== hgh1, Protein HGH1 homolog in Schizosaccharomyces pombe [Q10498] ==

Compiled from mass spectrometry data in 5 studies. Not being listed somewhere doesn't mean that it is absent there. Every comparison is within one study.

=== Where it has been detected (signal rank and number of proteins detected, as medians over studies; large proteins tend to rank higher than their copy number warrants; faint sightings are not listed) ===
• cultured cells  rank 1100 of 2400 (3 studies, 590 to 1800)

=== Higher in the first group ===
• phosphate starvation for 12 h vs phosphate-replete medium — culture medium of Schizosaccharomyces pombe cells grown in defined synthetic medium for 12 h — 4.4× (n=3)

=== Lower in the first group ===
• phosphate-free medium for 4 h vs before starvation — Schizosaccharomyces pombe whole-cell lysates — 1.5×
• phosphate-free medium for 8 h vs before starvation — Schizosaccharomyces pombe whole-cell lysates — 2×
• phosphate-free medium for 12 h vs before starvation — Schizosaccharomyces pombe whole-cell lysates — 2×
• phosphate-free medium for 24 h vs before starvation — Schizosaccharomyces pombe whole-cell lysates — 1.9×